## Gallus gallus ARPC1B (Actin-related protein 2/3 complex subunit) [Q5ZI99]

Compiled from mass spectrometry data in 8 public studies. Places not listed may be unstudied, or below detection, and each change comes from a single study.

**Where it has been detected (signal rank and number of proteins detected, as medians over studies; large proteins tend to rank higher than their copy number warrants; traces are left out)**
bursa of Fabricius (Gallus gallus with Reticuloendotheliosis virus)	no. 400 of 5600 (1 study)
DT40 cells	no. 920 of 5100 (2 studies, 820 to 1000)
embryonic fibroblasts	no. 720 of 2300 (1 study)
liver	no. 1100 of 5300 (1 study)
chondrogenic micromass culture	no. 1500 of 5900 (1 study)
brain	no. 2400 of 6300 (1 study)
midbrain	no. 3500 of 5800 (1 study)

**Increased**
day 15 vs day 1 of chondrogenic culture, in chondrogenic micromass cultures from chicken embryonic limb bud chondroprogenitor cells: 4.6-fold (n=3)
day 6 vs day 1 of chondrogenic culture, in chondrogenic micromass cultures from chicken embryonic limb bud chondroprogenitor cells: 3.6-fold (n=3)